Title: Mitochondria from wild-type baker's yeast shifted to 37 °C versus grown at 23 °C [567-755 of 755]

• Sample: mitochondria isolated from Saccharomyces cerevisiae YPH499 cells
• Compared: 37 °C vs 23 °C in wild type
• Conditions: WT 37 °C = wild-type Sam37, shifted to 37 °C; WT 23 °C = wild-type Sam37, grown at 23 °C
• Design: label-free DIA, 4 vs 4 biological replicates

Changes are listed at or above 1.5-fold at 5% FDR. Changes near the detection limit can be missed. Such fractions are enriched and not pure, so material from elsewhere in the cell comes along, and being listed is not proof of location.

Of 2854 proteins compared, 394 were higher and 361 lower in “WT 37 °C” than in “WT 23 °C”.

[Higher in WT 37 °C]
Gene name	Protein	Fold change	Same direction in
YMR124W	Uncharacterized protein YMR124W	1.6×	4/4
NAP1	Nucleosome assembly protein	1.6×	4/4
NIF3	NGG1-interacting factor 3	1.6×	4/4
SCJ1	DnaJ-related protein SCJ1	1.6×	4/4
ISA1	Iron-sulfur assembly protein 1	1.6×	4/4
ELP2	Elongator complex protein 2	1.6×	4/4
JEM1	DnaJ-like chaperone JEM1	1.6×	4/4
CDC11	Cell division control protein 11	1.6×	4/4
VPS5	Vacuolar protein sorting-associated protein 5	1.6×	4/4
EDC3	Enhancer of mRNA-decapping protein 3	1.6×	4/4
MRN1	RNA-binding protein MRN1	1.6×	4/4
TDH3/TDH2	Glyceraldehyde-3-phosphate dehydrogenase 3	1.6×	4/4
ADH5/ADH2/ADH1	Alcohol dehydrogenase 5	1.6×	4/4
DCS2	Inactive diphosphatase DCS2	1.6×	4/4
ARP3	Actin-related protein 3	1.6×	4/4
ECM21	Protein ECM21	1.6×	4/4
EFM5	Protein-lysine N-methyltransferase EFM5	1.6×	4/4
YHR020W	Putative proline--tRNA ligase YHR020W	1.6×	4/4
SSZ1	Ribosome-associated complex subunit SSZ1	1.6×	4/4
SNX4	Sorting nexin-4	1.6×	4/4
SEC5	Exocyst complex component SEC5	1.6×	4/4
SKG1	Suppressor of lethality of KEX2 GAS1 double null mutant protein 1	1.6×	4/4
YMR099C	Glucose-6-phosphate 1-epimerase	1.6×	4/4
PHO86	Inorganic phosphate transporter PHO86	1.6×	4/4
DID2	Vacuolar protein-sorting-associated protein 46	1.6×	4/4
LTP1	Low molecular weight phosphotyrosine protein phosphatase	1.6×	4/4
BCY1	cAMP-dependent protein kinase regulatory subunit	1.6×	4/4
YER156C	MYG1 protein YER156C	1.6×	4/4
NAS6	Probable 26S proteasome regulatory subunit p28	1.6×	4/4
YPC1	Alkaline ceramidase YPC1	1.6×	4/4
COX13	Cytochrome c oxidase subunit 13, mitochondrial	1.6×	4/4
RPN3	26S proteasome regulatory subunit RPN3	1.6×	4/4
PFK2	ATP-dependent 6-phosphofructokinase subunit beta	1.6×	4/4
CTA1	Peroxisomal catalase A	1.6×	4/4
RTG1	Retrograde regulation protein 1	1.6×	4/4
POR1	Non-selective voltage-gated ion channel 1	1.6×	4/4
HIS7	Imidazole glycerol phosphate synthase hisHF	1.6×	4/4
CCC1	Protein CCC1	1.6×	4/4
KEL1	Kelch repeat-containing protein 1	1.6×	4/4
MNL2	Putative endoplasmic reticulum mannosidase MNL2	1.6×	4/4
ASK10	Activator of SKN7 protein 10	1.6×	4/4
CUB1	Cu(2+) suppressing and bleomycin sensitive protein 1	1.6×	4/4
PRE6	Proteasome subunit alpha type-4	1.6×	4/4
PRE2	Proteasome subunit beta type-5	1.6×	4/4
CST26	2-acyl-1-lysophosphatidylinositol acyltransferase	1.6×	4/4
RGC1	Regulator of the glycerol channel 1	1.6×	4/4
HXT5	Probable glucose transporter HXT5	1.6×	4/4
SDS24	Protein SDS24	1.6×	4/4
RGA2	Rho-type GTPase-activating protein 2	1.6×	4/4
CLA4	Serine/threonine-protein kinase CLA4	1.6×	4/4
UBA1	Ubiquitin-activating enzyme E1 1	1.6×	4/4
BUD6	Bud site selection protein 6	1.6×	4/4
WTM1	Transcriptional modulator WTM1	1.6×	4/4
ERO1	Endoplasmic oxidoreductin-1	1.6×	4/4
FBA1	Fructose-bisphosphate aldolase	1.6×	4/4
PRE9	Proteasome subunit alpha type-3	1.5×	4/4
THR4	Threonine synthase	1.5×	4/4
PIN3	[PSI+] inducibility protein 3	1.5×	4/4
MPO1	2-hydroxy-palmitic acid dioxygenase MPO1	1.5×	4/4
ARE2	Sterol O-acyltransferase 2	1.5×	4/4
BRR6	Nucleus export protein BRR6	1.5×	4/4
TPS3	Trehalose synthase complex regulatory subunit TPS3	1.5×	4/4
ABP1	Actin-binding protein	1.5×	4/4
YAK1	Dual specificity protein kinase YAK1	1.5×	4/4
YET3	Endoplasmic reticulum transmembrane protein 3	1.5×	4/4
MRS2	Magnesium transporter MRS2, mitochondrial	1.5×	4/4
ARC15	Actin-related protein 2/3 complex subunit 5	1.5×	4/4
CYR1	Adenylate cyclase	1.5×	4/4
YBR096W	Probable thioesterase YBR096W	1.5×	4/4
BMH1	Protein BMH1	1.5×	4/4
FRS1	Phenylalanine--tRNA ligase beta subunit	1.5×	4/4
RPN11	Ubiquitin carboxyl-terminal hydrolase RPN11	1.5×	4/4
BZZ1	Protein BZZ1	1.5×	4/4
FRD1	Fumarate reductase 1	1.5×	4/4
TPM1	Tropomyosin-1	1.5×	4/4
GVP36	Protein GVP36	1.5×	4/4
HMF1	Protein HMF1	1.5×	4/4
GPI12	N-acetylglucosaminyl-phosphatidylinositol de-N-acetylase	1.5×	4/4
YPT53	GTP-binding protein YPT53	1.5×	4/4
PUT1	Proline dehydrogenase, mitochondrial	1.5×	4/4
CDC3	Cell division control protein 3	1.5×	4/4
YDL012C	Lipid-anchored protein YDL012C	1.5×	4/4
PFY1	Profilin	1.5×	4/4
NTE1	Lysophospholipase NTE1	1.5×	4/4
BAT2	Branched-chain-amino-acid aminotransferase, cytosolic	1.5×	4/4
CDC10	Cell division control protein 10	1.5×	4/4
IGO1	mRNA stability protein IGO1	1.5×	4/4
PMI40	Mannose-6-phosphate isomerase	1.5×	4/4
VPS35	Vacuolar protein sorting-associated protein 35	1.5×	4/4
ERV29	ER-derived vesicles protein ERV29	1.5×	4/4
MIX14	Mitochondrial intermembrane space cysteine motif-containing protein MIX14	1.5×	4/4
CHS5	Chitin biosynthesis protein CHS5	1.5×	4/4
SUI1	Eukaryotic translation initiation factor eIF-1	1.5×	4/4
FMP33	Mitochondrial membrane protein FMP33	1.5×	4/4
SSA2	Heat shock protein SSA2	1.5×	4/4
NIP1	Eukaryotic translation initiation factor 3 subunit C	1.5×	4/4
MPD2	Protein disulfide isomerase MPD2	1.5×	4/4
RPO41	DNA-directed RNA polymerase, mitochondrial	1.5×	4/4
IPP1	Inorganic pyrophosphatase	1.5×	4/4
POF1	Nicotinamide mononucleotide adenylyltransferase	1.5×	4/4
RTG2	Retrograde regulation protein 2	1.5×	4/4
UBC7	Ubiquitin-conjugating enzyme E2 7	1.5×	4/4
DDR48	Stress protein DDR48	1.5×	4/4
TMN3	Transmembrane 9 superfamily member 3	1.5×	4/4

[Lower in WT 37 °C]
Gene name	Description	Fold change	Same direction in
PEP12	Syntaxin PEP12	1.6×	4/4
GGC1	Mitochondrial GTP/GDP carrier protein 1	1.6×	4/4
XDJ1	DnaJ protein homolog XDJ1	1.6×	4/4
INP1	Inheritance of peroxisomes protein 1	1.6×	4/4
RAX2	Bud site selection protein RAX2	1.6×	4/4
RRG9	Required for respiratory growth protein 9, mitochondrial	1.6×	4/4
ATP15	ATP synthase subunit epsilon, mitochondrial	1.6×	4/4
MSD1	Aspartate--tRNA ligase, mitochondrial	1.6×	4/4
VTC2	Vacuolar transporter chaperone complex subunit 2	1.6×	4/4
MRPL17	Large ribosomal subunit protein mL46	1.6×	4/4
GPX2	Glutathione peroxidase-like peroxiredoxin 2	1.6×	4/4
TIM50	Mitochondrial import inner membrane translocase subunit TIM50	1.6×	4/4
FOX2	Peroxisomal hydratase-dehydrogenase-epimerase	1.6×	4/4
DLD2	D-2-hydroxyglutarate--pyruvate transhydrogenase DLD2	1.6×	4/4
KTR1	Alpha-1,2 mannosyltransferase KTR1	1.6×	4/4
MRPL36	Large ribosomal subunit protein bL31m	1.6×	4/4
MRX10	MIOREX complex component 10	1.6×	4/4
ADY2	Accumulation of dyads protein 2	1.6×	4/4
RSM25	Small ribosomal subunit protein mS23	1.6×	4/4
IRC3	Putative ATP-dependent helicase IRC3	1.6×	4/4
SRP54	Signal recognition particle subunit SRP54	1.6×	4/4
YTA12	Mitochondrial inner membrane m-AAA protease component YTA12	1.6×	4/4
YOR385W	Uncharacterized protein YOR385W	1.6×	4/4
GDA1	Guanosine-diphosphatase	1.6×	4/4
YLR001C	FAS1 domain-containing protein YLR001C	1.6×	4/4
PPN2	Zinc-dependent endopolyphosphatase	1.6×	4/4
TRZ1	Ribonuclease Z	1.6×	4/4
PEX17	Peroxisomal membrane protein PEX17	1.6×	4/4
COQ4	Ubiquinone biosynthesis protein COQ4, mitochondrial	1.6×	4/4
PET191	Mitochondrial protein PET191	1.6×	4/4
PDA1	Pyruvate dehydrogenase E1 component subunit alpha, mitochondrial	1.6×	4/4
SPO7	Sporulation-specific protein SPO7	1.6×	4/4
GRX5	Monothiol glutaredoxin-5, mitochondrial	1.6×	4/4
SLN1	Osmosensing histidine protein kinase SLN1	1.6×	4/4
NOC2	Nucleolar complex protein 2	1.6×	4/4
GTT1	Glutathione S-transferase 1	1.6×	4/4
COX19	Cytochrome c oxidase assembly protein COX19	1.6×	4/4
IRC19	Increased recombination centers protein 19	1.6×	4/4
YNL165W	Uncharacterized protein YNL165W	1.6×	4/4
SNU13	13 kDa ribonucleoprotein-associated protein	1.6×	4/4
RPL7B	Large ribosomal subunit protein uL30B	1.6×	4/4
LYS12	Homoisocitrate dehydrogenase, mitochondrial	1.6×	4/4
ECM33	Cell wall protein ECM33	1.6×	4/4
NOG1	Nucleolar GTP-binding protein 1	1.6×	4/4
YGL185C	Putative 2-hydroxyacid dehydrogenase YGL185C	1.6×	4/4
AIM19	Altered inheritance of mitochondria protein 19, mitochondrial	1.6×	4/4
FAA4	Long-chain-fatty-acid--CoA ligase 4	1.6×	4/4
TIM17	Mitochondrial import inner membrane translocase subunit TIM17	1.6×	4/4
ERG7	Lanosterol synthase ERG7	1.6×	4/4
MRT4	Ribosome assembly factor MRT4	1.6×	4/4
RPC19	DNA-directed RNA polymerases I and III subunit RPAC2	1.6×	4/4
PPN1	Endopolyphosphatase	1.6×	4/4
MKT1	Post-transcriptional regulator MKT1	1.5×	4/4
RRG8	Required for respiratory growth protein 8, mitochondrial	1.5×	4/4
ATP16	ATP synthase subunit delta, mitochondrial	1.5×	4/4
SMC3	Structural maintenance of chromosomes protein 3	1.5×	4/4
ITR1	Myo-inositol transporter 1	1.5×	4/4
YPQ1	Vacuolar lysine transporter YPQ1	1.5×	4/4
COS9	Protein COS9	1.5×	4/4
MDM36	Mitochondrial distribution and morphology protein 36	1.5×	4/4
CAF4	CCR4-associated factor 4	1.5×	4/4
RPS30A	Protein component of the small (40S) ribosomal subunit	1.5×	4/4
OSH2	Oxysterol-binding protein homolog 2	1.5×	4/4
OSW7	Outer spore wall protein 7	1.5×	4/4
YEA6	Mitochondrial nicotinamide adenine dinucleotide transporter 2	1.5×	4/4
PHM7	Phosphate metabolism protein 7	1.5×	4/4
HTS1	Histidine--tRNA ligase, mitochondrial	1.5×	4/4
TOM22	Mitochondrial import receptor subunit TOM22	1.5×	4/4
YOL114C	Putative uncharacterized protein YOL114C	1.5×	4/4
DBP9	ATP-dependent RNA helicase DBP9	1.5×	4/4
RPM2	Ribonuclease P protein component, mitochondrial	1.5×	4/4
MGE1	GrpE protein homolog, mitochondrial	1.5×	4/4
ODC2	Mitochondrial 2-oxodicarboxylate carrier 2	1.5×	4/4
ERB1	Ribosome biogenesis protein ERB1	1.5×	4/4
MAE1	NAD-dependent malic enzyme, mitochondrial	1.5×	4/4
APE2	Aminopeptidase 2, mitochondrial	1.5×	4/4
YIA6	Mitochondrial nicotinamide adenine dinucleotide transporter 1	1.5×	4/4
ASN2	Asparagine synthetase [glutamine-hydrolyzing] 2	1.5×	4/4
MSM1	Methionine--tRNA ligase, mitochondrial	1.5×	4/4
INP54	Phosphatidylinositol 4,5-bisphosphate 5-phosphatase INP54	1.5×	4/4
YTM1	Ribosome biogenesis protein YTM1	1.5×	4/4
ASI1	ERAD-associated E3 ubiquitin-protein ligase ASI1	1.5×	4/4
NUP145	Nucleoporin NUP145	1.5×	4/4
AEP2	ATPase expression protein 2, mitochondrial	1.5×	4/4
PEX4	Ubiquitin-conjugating enzyme E2-21 kDa	1.5×	4/4